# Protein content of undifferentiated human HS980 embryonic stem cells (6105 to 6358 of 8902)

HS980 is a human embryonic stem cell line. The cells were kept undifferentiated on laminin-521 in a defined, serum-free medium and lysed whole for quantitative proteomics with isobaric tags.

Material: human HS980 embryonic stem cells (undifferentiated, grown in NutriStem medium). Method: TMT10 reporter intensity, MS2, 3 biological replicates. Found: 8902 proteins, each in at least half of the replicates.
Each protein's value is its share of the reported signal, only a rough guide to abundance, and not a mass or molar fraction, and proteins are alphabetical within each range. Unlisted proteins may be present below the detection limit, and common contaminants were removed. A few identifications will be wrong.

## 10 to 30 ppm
{"gene name": "ACD", "description": "Adrenocortical dysplasia protein homolog"}
{"gene name": "ACVR1", "description": "Activin receptor type-1"}
{"gene name": "ACYP1", "description": "Acylphosphatase-1"}
{"gene name": "ACYP2", "description": "Acylphosphatase-2"}
{"gene name": "AEN", "description": "Apoptosis-enhancing nuclease"}
{"gene name": "AFF1", "description": "AF4/FMR2 family member 1"}
{"gene name": "AKAP10", "description": "A-kinase anchor protein 10, mitochondrial"}
{"gene name": "AKIRIN2", "description": "Akirin-2"}
{"gene name": "ALKBH2", "description": "DNA oxidative demethylase ALKBH2"}
{"gene name": "ANAPC10", "description": "Anaphase-promoting complex subunit 10"}
{"gene name": "ANKRD26", "description": "Ankyrin repeat domain-containing protein 26"}
{"gene name": "APBB2", "description": "Amyloid beta precursor protein binding family B member 2"}
{"gene name": "APH1A", "description": "Gamma-secretase subunit APH-1A"}
{"gene name": "ARFRP1", "description": "ADP-ribosylation factor-related protein 1"}
{"gene name": "ARID4A", "description": "AT-rich interactive domain-containing protein 4A"}
{"gene name": "ARL5A", "description": "ADP-ribosylation factor-like protein 5A"}
{"gene name": "ARNT", "description": "Aryl hydrocarbon receptor nuclear translocator"}
{"gene name": "ASB3", "description": "Ankyrin repeat and SOCS box protein 3"}
{"gene name": "ATF6", "description": "Cyclic AMP-dependent transcription factor ATF-6 alpha"}
{"gene name": "ATG13", "description": "Autophagy-related protein 13"}
{"gene name": "ATG5", "description": "Autophagy protein 5"}
{"gene name": "ATP2A3", "description": "Sarcoplasmic/endoplasmic reticulum calcium ATPase 3"}
{"gene name": "BARD1", "description": "BRCA1-associated RING domain protein 1"}
{"gene name": "BDH1", "description": "D-beta-hydroxybutyrate dehydrogenase, mitochondrial"}
{"gene name": "BLOC1S2", "description": "Biogenesis of lysosome-related organelles complex 1 subunit 2"}
{"gene name": "BLOC1S4", "description": "Biogenesis of lysosome-related organelles complex 1 subunit 4"}
{"gene name": "BLTP2", "description": "Bridge-like lipid transfer protein family member 2"}
{"gene name": "BNC2", "description": "Zinc finger protein basonuclin-2"}
{"gene name": "BNIP3", "description": "BCL2/adenovirus E1B 19 kDa protein-interacting protein 3"}
{"gene name": "C12orf57", "description": "Protein C10"}
{"gene name": "C2orf69", "description": "Mitochondrial protein C2orf69"}
{"gene name": "CAMKMT", "description": "Calmodulin-lysine N-methyltransferase"}
{"gene name": "CASTOR2", "description": "Cytosolic arginine sensor for mTORC1 subunit 2"}
{"gene name": "CBR4", "description": "3-oxoacyl-[acyl-carrier-protein] reductase"}
{"gene name": "CCDC71", "description": "Coiled-coil domain-containing protein 71"}
{"gene name": "CCPG1", "description": "Cell cycle progression protein 1"}
{"gene name": "CDKL5", "description": "Cyclin-dependent kinase-like 5"}
{"gene name": "CDR2", "description": "Cerebellar degeneration-related protein 2"}
{"gene name": "CENPI", "description": "Centromere protein I"}
{"gene name": "CENPQ", "description": "Centromere protein Q"}
{"gene name": "CEP76", "description": "Centrosomal protein of 76 kDa"}
{"gene name": "CHD3", "description": "Chromodomain-helicase-DNA-binding protein 3"}
{"gene name": "CMC1", "description": "COX assembly mitochondrial protein homolog"}
{"gene name": "CNKSR2", "description": "Connector enhancer of kinase suppressor of ras 2"}
{"gene name": "CNTN1", "description": "Contactin-1"}
{"gene name": "CNTRL", "description": "Centriolin"}
{"gene name": "COMMD2", "description": "COMM domain-containing protein 2"}
{"gene name": "COX18", "description": "Cytochrome c oxidase assembly protein COX18, mitochondrial"}
{"gene name": "COX7A2", "description": "Cytochrome c oxidase subunit 7A2, mitochondrial"}
{"gene name": "CREB3L2", "description": "Cyclic AMP-responsive element-binding protein 3-like protein 2"}
{"gene name": "CSPP1", "description": "Centrosome and spindle pole-associated protein 1"}
{"gene name": "CTNNBIP1", "description": "Beta-catenin-interacting protein 1"}
{"gene name": "CYB5R4", "description": "Cytochrome b5 reductase 4"}
{"gene name": "DDR2", "description": "Discoidin domain-containing receptor 2"}
{"gene name": "DENND11", "description": "DENN domain-containing protein 11"}
{"gene name": "DENND2B", "description": "DENN domain-containing protein 2B"}
{"gene name": "DIPK2A", "description": "Divergent protein kinase domain 2A"}
{"gene name": "DIS3L", "description": "DIS3-like exonuclease 1"}
{"gene name": "DMAC2", "description": "Distal membrane-arm assembly complex protein 2"}
{"gene name": "DNPH1", "description": "5-hydroxymethyl-dUMP N-hydrolase"}
{"gene name": "DPY30", "description": "Protein dpy-30 homolog"}
{"gene name": "DYNC2LI1", "description": "Cytoplasmic dynein 2 light intermediate chain 1"}
{"gene name": "DYNLT1", "description": "Dynein light chain Tctex-type 1"}
{"gene name": "EDEM2", "description": "ER degradation-enhancing alpha-mannosidase-like protein 2"}
{"gene name": "EEF1AKMT4/EEF1AKMT4-ECE2", "description": "EEF1A lysine methyltransferase 4"}
{"gene name": "EFHD1", "description": "EF-hand domain-containing protein D1"}
{"gene name": "ENO3", "description": "Beta-enolase"}
{"gene name": "ERCC6", "description": "DNA excision repair protein ERCC-6"}
{"gene name": "FAIM", "description": "Fas apoptotic inhibitory molecule 1"}
{"gene name": "FAM111A", "description": "Serine protease FAM111A"}
{"gene name": "FAM117B", "description": "Protein FAM117B"}
{"gene name": "FAM177A1", "description": "Protein FAM177A1"}
{"gene name": "FAM32A", "description": "Protein FAM32A"}
{"gene name": "FBXL12", "description": "F-box/LRR-repeat protein 12"}
{"gene name": "FHDC1", "description": "FH2 domain-containing protein 1"}
{"gene name": "FHIP1B", "description": "FHF complex subunit HOOK-interacting protein 1B"}
{"gene name": "FKBP14", "description": "Peptidyl-prolyl cis-trans isomerase FKBP14"}
{"gene name": "FSAF1", "description": "40S small subunit processome assembly factor 1"}
{"gene name": "G2E3", "description": "G2/M phase-specific E3 ubiquitin-protein ligase"}
{"gene name": "GALC", "description": "Galactocerebrosidase"}
{"gene name": "GALNT11", "description": "Polypeptide N-acetylgalactosaminyltransferase 11"}
{"gene name": "GEN1", "description": "Flap endonuclease GEN homolog 1"}
{"gene name": "GMEB2", "description": "Glucocorticoid modulatory element-binding protein 2"}
{"gene name": "GNPDA2", "description": "Glucosamine-6-phosphate deaminase 2"}
{"gene name": "GPATCH2L", "description": "G patch domain-containing protein 2-like"}
{"gene name": "GPN2", "description": "GPN-loop GTPase 2"}
{"gene name": "GRAMD2B", "description": "GRAM domain-containing protein 2B"}
{"gene name": "GRHL1", "description": "Grainyhead-like protein 1 homolog"}
{"gene name": "GSTM3", "description": "Glutathione S-transferase Mu 3"}
{"gene name": "H7C0C1", "description": "ATP synthase peripheral stalk subunit OSCP, mitochondrial"}
{"gene name": "H7C417", "description": "CRAL-TRIO domain-containing protein"}
{"gene name": "HDAC4", "description": "Histone deacetylase 4"}
{"gene name": "HDDC2", "description": "5'-deoxynucleotidase HDDC2"}
{"gene name": "HIKESHI", "description": "Protein Hikeshi"}
{"gene name": "HINT2", "description": "Adenosine 5'-monophosphoramidase HINT2"}
{"gene name": "IFT25", "description": "Intraflagellar transport protein 25 homolog"}
{"gene name": "IFT57", "description": "Intraflagellar transport protein 57 homolog"}
{"gene name": "ING4", "description": "Inhibitor of growth protein 4"}
{"gene name": "INPP4A", "description": "Inositol polyphosphate-4-phosphatase type I A"}
{"gene name": "JAGN1", "description": "Protein jagunal homolog 1"}
{"gene name": "JUN", "description": "Transcription factor Jun"}
{"gene name": "KBTBD7", "description": "Kelch repeat and BTB domain-containing protein 7"}
{"gene name": "KIAA0319L", "description": "Dyslexia-associated protein KIAA0319-like protein"}
{"gene name": "LAPTM4B", "description": "Lysosomal-associated transmembrane protein 4B"}
{"gene name": "LENG1", "description": "Leukocyte receptor cluster member 1"}
{"gene name": "LIMS1", "description": "LIM and senescent cell antigen-like-containing domain protein 1"}
{"gene name": "LPCAT4", "description": "Lysophospholipid acyltransferase LPCAT4"}
{"gene name": "LPIN1", "description": "Phosphatidate phosphatase LPIN1"}
{"gene name": "LRCH1", "description": "Leucine-rich repeat and calponin homology domain-containing protein 1"}
{"gene name": "LRIG2", "description": "Leucine-rich repeats and immunoglobulin-like domains protein 2"}
{"gene name": "LRRC1", "description": "Leucine-rich repeat-containing protein 1"}
{"gene name": "LRRN4", "description": "Leucine-rich repeat neuronal protein 4"}
{"gene name": "LZTS2", "description": "Leucine zipper putative tumor suppressor 2"}
{"gene name": "MACIR", "description": "Macrophage immunometabolism regulator"}
{"gene name": "MAF1", "description": "Repressor of RNA polymerase III transcription MAF1 homolog"}
{"gene name": "MAFF", "description": "Transcription factor MafF"}
{"gene name": "MAP2", "description": "Microtubule-associated protein 2"}
{"gene name": "MCUB", "description": "Calcium uniporter regulatory subunit MCUb, mitochondrial"}
{"gene name": "METTL25", "description": "Probable methyltransferase-like protein 25"}
{"gene name": "METTL26", "description": "Methyltransferase-like 26"}
{"gene name": "MFSD10", "description": "Major facilitator superfamily domain-containing protein 10"}
{"gene name": "MFSD4B", "description": "Sodium-dependent glucose transporter 1"}
{"gene name": "MIER3", "description": "Mesoderm induction early response protein 3"}
{"gene name": "MKRN1", "description": "E3 ubiquitin-protein ligase makorin-1"}
{"gene name": "MOCS3", "description": "Adenylyltransferase and sulfurtransferase MOCS3"}
{"gene name": "MRPS14", "description": "Small ribosomal subunit protein uS14m"}
{"gene name": "MRTFB", "description": "Myocardin-related transcription factor B"}
{"gene name": "MT-ND4", "description": "NADH-ubiquinone oxidoreductase chain 4"}
{"gene name": "MTG2", "description": "Mitochondrial ribosome-associated GTPase 2"}
{"gene name": "N4BP3", "description": "NEDD4-binding protein 3"}
{"gene name": "NAA40", "description": "N-alpha-acetyltransferase 40"}
{"gene name": "NADK2", "description": "NAD kinase 2, mitochondrial"}
{"gene name": "NDUFAF1", "description": "Complex I intermediate-associated protein 30, mitochondrial"}
{"gene name": "NGRN", "description": "Neugrin"}
{"gene name": "NHSL1", "description": "NHS-like protein 1"}
{"gene name": "NMNAT1", "description": "Nicotinamide/nicotinic acid mononucleotide adenylyltransferase 1"}
{"gene name": "NOL12", "description": "Nucleolar protein 12"}
{"gene name": "NPAT", "description": "Protein NPAT"}
{"gene name": "NPHP3", "description": "Nephrocystin-3"}
{"gene name": "NPM3", "description": "Nucleoplasmin-3"}
{"gene name": "NR2F2", "description": "COUP transcription factor 2"}
{"gene name": "NRP1", "description": "Neuropilin-1"}
{"gene name": "NXT1", "description": "NTF2-related export protein 1"}
{"gene name": "ODF2", "description": "Outer dense fiber protein 2"}
{"gene name": "OMA1", "description": "Metalloendopeptidase OMA1, mitochondrial"}
{"gene name": "ORM1", "description": "Alpha-1-acid glycoprotein 1"}
{"gene name": "PAIP2", "description": "Polyadenylate-binding protein-interacting protein 2"}
{"gene name": "PANK2", "description": "Pantothenate kinase 2, mitochondrial"}
{"gene name": "PAPPA", "description": "Pappalysin-1"}
{"gene name": "PBX2", "description": "Pre-B-cell leukemia transcription factor 2"}
{"gene name": "PCDHGC3", "description": "Protocadherin gamma-C3"}
{"gene name": "PCNX3", "description": "Pecanex-like protein 3"}
{"gene name": "PDXP", "description": "Chronophin"}
{"gene name": "PET100", "description": "Protein PET100 homolog, mitochondrial"}
{"gene name": "PEX13", "description": "Peroxisomal membrane protein PEX13"}
{"gene name": "PEX16", "description": "Peroxisomal membrane protein PEX16"}
{"gene name": "PHACTR2", "description": "Phosphatase and actin regulator 2"}
{"gene name": "PIGA", "description": "Phosphatidylinositol N-acetylglucosaminyltransferase subunit A"}
{"gene name": "PIK3CB", "description": "Phosphatidylinositol 4,5-bisphosphate 3-kinase catalytic subunit beta isoform"}
{"gene name": "PIK3R1", "description": "Phosphatidylinositol 3-kinase regulatory subunit alpha"}
{"gene name": "PITPNM2", "description": "Membrane-associated phosphatidylinositol transfer protein 2"}
{"gene name": "PLEKHF2", "description": "Pleckstrin homology domain-containing family F member 2"}
{"gene name": "PLXNA2", "description": "Plexin-A2"}
{"gene name": "PNPLA4", "description": "Patatin-like phospholipase domain-containing protein 4"}
{"gene name": "PNPO", "description": "Pyridoxine-5'-phosphate oxidase"}
{"gene name": "POLG2", "description": "DNA polymerase subunit gamma-2"}
{"gene name": "PPM1E", "description": "Protein phosphatase 1E"}
{"gene name": "PPP2R5C", "description": "Serine/threonine-protein phosphatase 2A 56 kDa regulatory subunit gamma isoform"}
{"gene name": "PRKCQ", "description": "Protein kinase C theta type"}
{"gene name": "PRMT6", "description": "Protein arginine N-methyltransferase 6"}
{"gene name": "PRSS8", "description": "Prostasin"}
{"gene name": "PTGS2", "description": "Prostaglandin G/H synthase 2"}
{"gene name": "PTP4A2", "description": "Protein tyrosine phosphatase type IVA 2"}
{"gene name": "PTPMT1", "description": "Phosphatidylglycerophosphatase and protein-tyrosine phosphatase 1"}
{"gene name": "PTPRG", "description": "Receptor-type tyrosine-protein phosphatase gamma"}
{"gene name": "RAB2B", "description": "Ras-related protein Rab-2B"}
{"gene name": "RAB3IL1", "description": "Guanine nucleotide exchange factor for Rab-3A"}
{"gene name": "RANGRF", "description": "Ran guanine nucleotide release factor"}
{"gene name": "RASSF7", "description": "Ras association domain-containing protein 7"}
{"gene name": "RAVER2", "description": "Ribonucleoprotein PTB-binding 2"}
{"gene name": "RC3H1", "description": "Roquin-1"}
{"gene name": "RFK", "description": "Riboflavin kinase"}
{"gene name": "RGS10", "description": "Regulator of G-protein signaling 10"}
{"gene name": "RING1", "description": "E3 ubiquitin-protein ligase RING1"}
{"gene name": "RNF181", "description": "E3 ubiquitin-protein ligase RNF181"}
{"gene name": "RPGRIP1L", "description": "Protein fantom"}
{"gene name": "RXRB", "description": "Retinoic acid receptor RXR-beta"}
{"gene name": "SALL3", "description": "Sal-like protein 3"}
{"gene name": "SASS6", "description": "Spindle assembly abnormal protein 6 homolog"}
{"gene name": "SENP1", "description": "Sentrin-specific protease 1"}
{"gene name": "SESN2", "description": "Sestrin-2"}
{"gene name": "SETD7", "description": "Histone-lysine N-methyltransferase SETD7"}
{"gene name": "SH3BP5L", "description": "SH3 domain-binding protein 5-like"}
{"gene name": "SIGMAR1", "description": "Sigma non-opioid intracellular receptor 1"}
{"gene name": "SIX4", "description": "Homeobox protein SIX4"}
{"gene name": "SKA2", "description": "Spindle and kinetochore-associated protein 2"}
{"gene name": "SLC16A10", "description": "Monocarboxylate transporter 10"}
{"gene name": "SLC16A7", "description": "Monocarboxylate transporter 2"}
{"gene name": "SLC25A46", "description": "Mitochondrial outer membrane protein SLC25A46"}
{"gene name": "SLC26A6", "description": "Solute carrier family 26 member 6"}
{"gene name": "SLC30A5", "description": "Proton-coupled zinc antiporter SLC30A5"}
{"gene name": "SLC38A9", "description": "Neutral amino acid transporter 9"}
{"gene name": "SLC7A2", "description": "Cationic amino acid transporter 2"}
{"gene name": "SLFN13", "description": "Schlafen family member 13"}
{"gene name": "SMIM26", "description": "Small integral membrane protein 26"}
{"gene name": "SNX15", "description": "Sorting nexin-15"}
{"gene name": "SP100", "description": "Nuclear autoantigen Sp-100"}
{"gene name": "ST7", "description": "Suppressor of tumorigenicity 7 protein"}
{"gene name": "STEAP3", "description": "Metalloreductase STEAP3"}
{"gene name": "STK38L", "description": "Serine/threonine-protein kinase 38-like"}
{"gene name": "STX16", "description": "Syntaxin-16"}
{"gene name": "SYF2", "description": "Pre-mRNA-splicing factor SYF2"}
{"gene name": "SYNM", "description": "Synemin"}
{"gene name": "SYNPO", "description": "Synaptopodin"}
{"gene name": "TBCEL", "description": "Tubulin-specific chaperone cofactor E-like protein"}
{"gene name": "TBX2", "description": "T-box transcription factor TBX2"}
{"gene name": "TDRD3", "description": "Tudor domain-containing protein 3"}
{"gene name": "TDRKH", "description": "Tudor and KH domain-containing protein"}
{"gene name": "TEAD1", "description": "Transcriptional enhancer factor TEF-1"}
{"gene name": "THBS2", "description": "Thrombospondin-2"}
{"gene name": "THEM6", "description": "Protein THEM6"}
{"gene name": "TMEM179B", "description": "Transmembrane protein 179B"}
{"gene name": "TMEM230", "description": "Transmembrane protein 230"}
{"gene name": "TMEM65", "description": "Transmembrane protein 65"}
{"gene name": "TMOD2", "description": "Tropomodulin-2"}
{"gene name": "TMUB1", "description": "Transmembrane and ubiquitin-like domain-containing protein 1"}
{"gene name": "TNFAIP3", "description": "Tumor necrosis factor alpha-induced protein 3"}
{"gene name": "TNFRSF11B", "description": "Tumor necrosis factor receptor superfamily member 11B"}
{"gene name": "TNIP1", "description": "TNFAIP3-interacting protein 1"}
{"gene name": "TNRC6A", "description": "Trinucleotide repeat-containing gene 6A protein"}
{"gene name": "TOM1L2", "description": "TOM1-like protein 2"}
{"gene name": "TRAF4", "description": "TNF receptor-associated factor 4"}
{"gene name": "TRAF6", "description": "TNF receptor-associated factor 6"}
{"gene name": "TRAPPC1", "description": "Trafficking protein particle complex subunit 1"}
{"gene name": "TRNAU1AP", "description": "tRNA selenocysteine 1-associated protein 1"}
{"gene name": "TRUB2", "description": "Pseudouridylate synthase TRUB2, mitochondrial"}
{"gene name": "TSC22D2", "description": "TSC22 domain family protein 2"}
{"gene name": "TSEN54", "description": "tRNA-splicing endonuclease subunit Sen54"}
{"gene name": "TUBGCP4", "description": "Gamma-tubulin complex component 4"}
{"gene name": "UAP1L1", "description": "UDP-N-acetylhexosamine pyrophosphorylase-like protein 1"}
{"gene name": "ULK1", "description": "Serine/threonine-protein kinase ULK1"}
{"gene name": "WDR73", "description": "Integrator complex assembly factor WDR73"}
{"gene name": "WIPF3", "description": "WAS/WASL-interacting protein family member 3"}
{"gene name": "WIPI1", "description": "WD repeat domain phosphoinositide-interacting protein 1"}
{"gene name": "WNT5A", "description": "Protein Wnt-5a"}
{"gene name": "YAE1", "description": "Protein YAE1 homolog"}
{"gene name": "ZCCHC9", "description": "Zinc finger CCHC domain-containing protein 9"}
{"gene name": "ZFAND1", "description": "AN1-type zinc finger protein 1"}
{"gene name": "ZNF121", "description": "Zinc finger protein 121"}
{"gene name": "ZNF346", "description": "Zinc finger protein 346"}
{"gene name": "ZNF358", "description": "Zinc finger protein 358"}
{"gene name": "ZNF507", "description": "Zinc finger protein 507"}
{"gene name": "ZNF787", "description": "Zinc finger protein 787"}
{"gene name": "ZNHIT2", "description": "Zinc finger HIT domain-containing protein 2"}